**Sus scrofa TSTD1 Thiosulfate sulfurtransferase like domain containing 1 [A0A5G2QBU0]**

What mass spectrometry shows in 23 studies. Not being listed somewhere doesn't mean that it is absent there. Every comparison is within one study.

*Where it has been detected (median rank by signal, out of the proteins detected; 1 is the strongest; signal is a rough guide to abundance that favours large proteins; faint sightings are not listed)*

- sperm: rank 390 of 1700 (1 study)
- pancreatic ductal organoids: rank 1200 of 8300 (1 study)
- pancreas: rank 1200 of 6500 (2 studies, 1100 to 1300)
- sperm: rank 590 of 1500 (2 studies, 340 to 840)
- proximal colon: rank 1000 of 3500 (1 study)
- distal colon: rank 1000 of 3200 (1 study)
- lung: rank 990 of 2800 (2 studies, 270 to 1700)
- ileum: rank 1300 of 3300 (1 study)
- lung: rank 1600 of 4200 (2 studies, 760 to 2400)
- lung lower lobe: rank 1500 of 3200 (1 study)
- duodenum: rank 1600 of 3500 (1 study)
- lung upper lobe: rank 1700 of 2900 (1 study)
- stomach pylorus: rank 1800 of 3000 (1 study)
- left ventricle: rank 2500 of 5000 (1 study)
- endometrium: rank 2600 of 5100 (1 study)
- left atrium: rank 2700 of 5200 (1 study)
- heart left ventricle: rank 2300 of 3500 (1 study)
- right atrium: rank 3000 of 5200 (1 study)
- cerebral cortex: rank 2800 of 4600 (1 study)
- right ventricle: rank 2900 of 5000 (1 study)
- anterior pituitary cells: rank 3400 of 6400 (1 study)
- caudate nucleus: rank 3000 of 5100 (1 study)
- longissimus dorsi muscle: rank 3200 of 5100 (1 study)
- liver: rank 3500 of 5600 (1 study)

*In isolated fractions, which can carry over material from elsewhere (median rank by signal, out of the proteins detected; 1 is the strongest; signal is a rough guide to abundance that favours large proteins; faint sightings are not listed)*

- seminal plasma, extracellular vesicles: rank 110 of 1500 (4 studies, 61 to 480)